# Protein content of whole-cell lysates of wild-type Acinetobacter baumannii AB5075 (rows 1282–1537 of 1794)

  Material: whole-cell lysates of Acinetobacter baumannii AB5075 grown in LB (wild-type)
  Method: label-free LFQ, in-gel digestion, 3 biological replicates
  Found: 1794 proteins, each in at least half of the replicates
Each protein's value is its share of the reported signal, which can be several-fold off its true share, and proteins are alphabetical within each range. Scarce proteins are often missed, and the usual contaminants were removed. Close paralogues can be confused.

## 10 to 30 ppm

| gene name | protein |
| --- | --- |
| A7M79_01980 | Metalloprotease |
| A7M79_05395 | DUF432 domain-containing protein |
| A7M79_06005 | Uncharacterized protein |
| A7M79_09155 | PaaI family thioesterase |
| A7M79_09325 | Bifunctional NMN adenylyltransferase/Nudix hydrolase |
| A7M79_09905 | Uncharacterized protein |
| A7M79_09965 | DUF6231 family protein |
| A7M79_10440 | Bacterial regulatory, tetR family protein |
| A7M79_10860 | YcxB family protein |
| A7M79_12475 | Peptidase |
| A7M79_13205 | Uncharacterized protein |
| A7M79_13775 | Acetyltransferase, gnat family |
| A7M79_14305 | Alpha-beta hydrolase family esterase |
| A7M79_15185 | Uncharacterized protein |
| A7M79_16100 | Uncharacterized protein |
| A7M79_16630 | Uncharacterized protein |
| A7M79_16730 | Uncharacterized protein |
| A7M79_17725 | Alpha/beta hydrolase |
| A7M90_02640 | Putative oxidoreductase |
| A7M90_04465 | Type II secretion system protein L |
| A7M90_07940 | Bacterial regulatory, tetR family protein |
| A7M90_09680 | Alpha/beta hydrolase |
| A7M90_09970 | Hydroxylase for synthesis of 2-methylthio-cis-ribozeatin in tRNA |
| A7M90_16285 | Thioesterase family protein |
| A7M90_17005 | Activator of HSP90 ATPase |
| A7M90_18240 | Polyketide cyclase |
| A7M90_18985 | Apolipoprotein A1/A4/E domain |
| aaeA | Efflux transporter periplasmic adaptor subunit |
| ABUW_0054 | UPF0260 protein ABUW_0054 |
| ABUW_0088 | Response receiver domain-containing protein |
| ABUW_0302 | TPM domain-containing protein |
| ABUW_0441 | Signal peptide |
| ABUW_0518 | Acyl-CoA thioesterase |
| ABUW_0526 | Error-prone DNA polymerase |
| ABUW_0549 | Helix-turn-helix domain protein |
| ABUW_0591 | Glycosyltransferase |
| ABUW_0593 | Glucosamine inositolphosphorylceramide transferase 1 N-terminal domain-containing protein |
| ABUW_0690 | ErfK/YbiS/YcfS/YnhG family protein |
| ABUW_0747 | Helix-turn-helix domain-containing protein |
| ABUW_0797 | Lipoprotein, putative |
| ABUW_0813 | Uncharacterized protein |
| ABUW_0984 | Rhombotarget A |
| ABUW_0985 | CSLREA domain-containing protein |
| ABUW_1051 | MFS transporter |
| ABUW_1062 | Uncharacterized protein |
| ABUW_1071 | M61 family peptidase |
| ABUW_1138 | EAL domain-containing protein |
| ABUW_1263 | DUF2513 domain-containing protein |
| ABUW_1288 | Uncharacterized protein |
| ABUW_1313 | Transcriptional regulator |
| ABUW_1318 | Uncharacterized protein |
| ABUW_1327 | DUF4760 domain-containing protein |
| ABUW_1331 | Exodeoxyribonuclease X, putative |
| ABUW_1478 | Cyclase family protein |
| ABUW_1483 | ATP-binding protein |
| ABUW_1562 | Luciferase family monooxygenase |
| ABUW_1587 | DUF2799 domain-containing protein |
| ABUW_1623 | Alpha/beta hydrolase |
| ABUW_1634 | SCPU domain-containing protein |
| ABUW_1637 | 3-ketoacyl-(Acyl-carrier-protein) reductase |
| ABUW_1683 | Thioesterase family protein |
| ABUW_1851 | Aminoglycoside phosphotransferase |
| ABUW_1960 | Uncharacterized protein |
| ABUW_1984 | HTH cro/C1-type domain-containing protein |
| ABUW_2000 | Uncharacterized protein |
| ABUW_2144 | Uncharacterized protein |
| ABUW_2200 | Uncharacterized protein |
| ABUW_2215 | Nucleoside-diphosphate-sugar epimerase |
| ABUW_2374 | Hydrolase |
| ABUW_2448 | TMF family protein |
| ABUW_2503 | Cytochrome B561 |
| ABUW_2582 | DUF4440 domain-containing protein |
| ABUW_2598 | Uncharacterized protein |
| ABUW_2612 | SMI1/KNR4 family protein |
| ABUW_2617 | RHS family protein |
| ABUW_2664 | DUF2213 domain-containing protein |
| ABUW_2816 | YD repeat protein |
| ABUW_2867 | Dioxygenase |
| ABUW_2915 | Uncharacterized protein |
| ABUW_2997 | Restriction endonuclease subunit R |
| ABUW_3027 | Peroxiredoxin |
| ABUW_3030 | Pyridoxal phosphate homeostasis protein |
| ABUW_3038 | Glutamine amidotransferase |
| ABUW_3070 | Uncharacterized protein |
| ABUW_3237 | Putative lipopolysaccharide biosynthesis O-acetyl transferase WbbJ |
| ABUW_3337 | Prohead core protein |
| ABUW_3347 | Hydrolase, TatD family |
| ABUW_3349 | DUF3298 domain-containing protein |
| ABUW_3366 | Bax inhibitor 1 like protein |
| ABUW_3439 | Uncharacterized protein |
| ABUW_3443 | Zinc-type alcohol dehydrogenase-like protein |
| ABUW_3452 | FimV N-terminal domain-containing protein |
| ABUW_3454 | Asparaginase |
| ABUW_3466 | HAD-IB family hydrolase |
| ABUW_3533 | ATP-binding protein |
| ABUW_3556 | Tetratricopeptide repeat domain protein |
| ABUW_3571 | Lipoprotein, putative |
| ABUW_3607 | General secretion pathway protein |
| ABUW_3612 | Uroporphyrinogen-III C-methyltransferase |
| ABUW_3792 | TonB-dependent siderophore receptor |
| ABUW_3793 | Nuclear transport factor 2 family protein |
| ABUW_3826 | Family 1 glycosyl transferase |
| ABUW_4013 | H-NS histone-like protein |
| ABUW_4073 | Uncharacterized protein |
| ABUW_4120 | Uncharacterized protein |
| acrR | HTH-type transcriptional regulator AcrR |
| ampD | 1,6-anhydro-N-acetylmuramyl-L-alanine amidase AmpD |
| apaH | Bis(5-nucleosyl)-tetraphosphatase, symmetrical |
| apxIB_1 | ABC-type bacteriocin/lantibiotic exporter |
| aroD | 3-dehydroquinate dehydratase |
| astC_1 | Acetylornithine aminotransferase |
| atoD | 3-oxoacid CoA-transferase, subunit A |
| azoR1_1 | FMN-dependent NADH-azoreductase |
| baeS | Kinase sensor component of a two component signal transduction system |
| bauA | Ferric acinetobactin receptor |
| bioA | Adenosylmethionine-8-amino-7-oxononanoate aminotransferase |
| bioC | Malonyl-[acyl-carrier protein] O-methyltransferase |
| bphD | 2-hydroxy-6-oxo-6-phenylhexa-2,4-dienoate hydrolase |
| bvgS | HAMP domain-containing histidine kinase |
| catA | Catechol 1,2-dioxygenase |
| cat_2 | Catalase |
| clpS | ATP-dependent Clp protease adapter protein ClpS |
| coaBC | Coenzyme A biosynthesis bifunctional protein CoaBC |
| cobT | Nicotinate-nucleotide--dimethylbenzimidazole phosphoribosyltransferase |
| comN | Fimbrial assembly protein (PilN) |
| csiR_1 | GntR family transcriptional regulator |
| csuAB | Csu fimbrial major subunit CsuAB |
| csy2 | CRISPR-associated protein Csy2 |
| cybC | Cytochrome B |
| cydA | Cytochrome D ubiquinol oxidase subunit I |
| czcB | Cation efflux system protein (EsvF1) |
| czcC | Cation efflux system protein |
| dadX | Alanine racemase |
| dapA_2 | 4-hydroxy-tetrahydrodipicolinate synthase |
| dcaR | IclR family transcriptional regulator |
| dcaS | IclR family transcriptional regulator |
| dcmA | Dichloromethane dehalogenase |
| dmlR_3 | HTH-type transcriptional regulator DmlR |
| dnaX_1 | DNA polymerase III delta prime subunit |
| drrA | ABC transporter |
| dsdA | Probable D-serine dehydratase |
| dtd | D-aminoacyl-tRNA deacylase |
| dusA | tRNA-dihydrouridine(20/20a) synthase |
| dusC | tRNA-dihydrouridine(16) synthase |
| dxr | 1-deoxy-D-xylulose 5-phosphate reductoisomerase |
| dxs | 1-deoxy-D-xylulose-5-phosphate synthase |
| echA8_2 | Enoyl-CoA hydratase/isomerase family protein |
| echA8_3 | Enoyl-CoA hydratase/isomerase |
| epmA | Elongation factor P--(R)-beta-lysine ligase |
| fabR_2 | Bacterial regulatory, tetR family protein |
| fadA_2 | Acetyl-CoA C-acetyltransferase |
| fadE | Acyl-CoA dehydrogenase |
| folC | Bifunctional protein FolC |
| folP | Dihydropteroate synthase |
| fxsA | FxsA family protein |
| gacS | histidine kinase |
| gatC | Aspartyl/glutamyl-tRNA(Asn/Gln) amidotransferase subunit C |
| glnH_2 | ABC transporter glutamine-binding protein GlnH |
| glnL | Sensory histidine kinase/phosphatase NtrB |
| gloB | Hydroxyacylglutathione hydrolase |
| glpK | Glycerol kinase |
| glsA | Glutaminase |
| gspF | General secretion pathway protein F |
| gtrOC8 | Glycosyltransferase |
| guaA_2 | GMP synthase |
| hcaR_3 | Hca operon transcriptional activator |
| hda | Chromosomal replication initiator, DnaA-type |
| hslR | Heat shock protein 15 |
| ispD | 2-C-methyl-D-erythritol 4-phosphate cytidylyltransferase |
| kdpE | KDP operon transcriptional regulatory protein KdpE |
| ktrA | K+ uptake system component |
| lepA | Elongation factor 4 |
| lgt | Phosphatidylglycerol--prolipoprotein diacylglyceryl transferase |
| lip1 | Alpha/beta hydrolase |
| lolC | Lipoprotein releasing system transmembrane protein LolC/E family |
| lpxL | Lipid A biosynthesis lauroyltransferase |
| lutR | FCD domain protein |
| marR_2 | DNA-binding transcriptional repressor MarR |
| mcbR | GntR family transcriptional regulator |
| mdmC | DUF1442 domain-containing protein |
| miaA | tRNA dimethylallyltransferase |
| mltG | Endolytic murein transglycosylase |
| mmgC_7 | Acyl-CoA dehydrogenase |
| mmsA1 | CoA-acylating methylmalonate-semialdehyde dehydrogenase |
| modA | Molybdate ABC transporter substrate-binding protein |
| msbA | Lipid A export ATP-binding/permease protein MsbA |
| mutL | DNA mismatch repair protein MutL |
| mutM | Formamidopyrimidine-DNA glycosylase |
| mutS | DNA mismatch repair protein MutS |
| nrdR | Transcriptional repressor NrdR |
| nudJ | Phosphatase NudJ |
| nuoH | NADH-quinone oxidoreductase subunit H |
| ohrR | MarR family transcriptional regulator |
| oppA | Heme-binding protein A |
| paaG | 1,2-epoxyphenylacetyl-CoA isomerase |
| pbpA | Peptidoglycan D,D-transpeptidase MrdA |
| pcaG | Protocatechuate 3,4-dioxygenase alpha chain |
| pda1 | Pda1 |
| pdhR_1 | FadR family transcriptional regulator |
| pdxB | Erythronate-4-phosphate dehydrogenase |
| ped | (S)-1-Phenylethanol dehydrogenase |
| phaE | Na(+)/H(+) antiporter subunit E1 |
| pilL | Chemotaxis protein CheA |
| pilU | PilT/PilU family type 4a pilus ATPase |
| pilY | Pilus assembly protein tip-associated adhesin PilY1 |
| pmrA | DNA-binding response regulator PmrA |
| ppk2 | Polyphosphate kinase |
| ppnK | NAD kinase |
| prs2 | Ribose-phosphate pyrophosphokinase |
| prtR_2 | HTH-type transcriptional regulator PrtR |
| prtR_3 | Alkaline phosphatase |
| purT | Formate-dependent phosphoribosylglycinamide formyltransferase |
| recD2 | AAA family ATPase |
| recN | DNA repair protein RecN |
| repAci1 | DNA replication protein |
| repAci2 | DNA replication protein |
| rimI | [Ribosomal protein S18]-alanine N-acetyltransferase |
| rlmH | Ribosomal RNA large subunit methyltransferase H |
| rnpA | Ribonuclease P protein component |
| rnt | Ribonuclease T |
| rppH | RNA pyrophosphohydrolase |
| rrm | 23S rRNA (Guanine(745)-N(1))-methyltransferase |
| rsmC | Ribosomal RNA small subunit methyltransferase C |
| rsmD | Ribosomal RNA small subunit methyltransferase D |
| rumA | 23S rRNA (uracil(1939)-C(5))-methyltransferase RlmD |
| scpB | Segregation and condensation protein B |
| secY | Protein translocase subunit SecY |
| smc | Chromosome partition protein Smc |
| sspA | SspA |
| tag | 3-methyladenine DNA glycosylase |
| tcyP | L-cystine transporter |
| tetC | TetR family transcriptional regulator |
| thiO | FAD-dependent oxidoreductase |
| tniB | Putative transposase |
| tqsA | AI-2 transport protein TqsA |
| trmJ | tRNA (cytidine/uridine-2-O-)-methyltransferase TrmJ |
| trmL | tRNA (cytidine(34)-2-O)-methyltransferase |
| trpE | Anthranilate synthase component 1 |
| trpF | N-(5-phosphoribosyl)anthranilate isomerase |
| tsaB | Glycoprotease |
| tsaC | Threonylcarbamoyl-AMP synthase |
| tssC | EvpB family type VI secretion protein |
| ubiI | 2-octaprenylphenol hydroxylase |
| ugpQ | Glycerophosphodiester phosphodiesterase |
| ureG | Urease accessory protein UreG |
| wrbA | Flavodoxin/nitric oxide synthase |
| xerD | Tyrosine recombinase XerD |
| yddE_2 | Phenazine biosynthesis protein PhzF family |
| yfgC | Putative beta-barrel assembly-enhancing protease |
| yfkJ | Low molecular weight phosphotyrosine phosphatase family protein |
| yhbU | Peptidase U32 |
| yhhW_3 | Pirin domain protein |
| yjcF | Acetyltransferase, gnat family |
| ytfL | Hemolysin |
| yxeP_1 | Amidohydrolase |
| znuC | Zinc import ATP-binding protein ZnuC |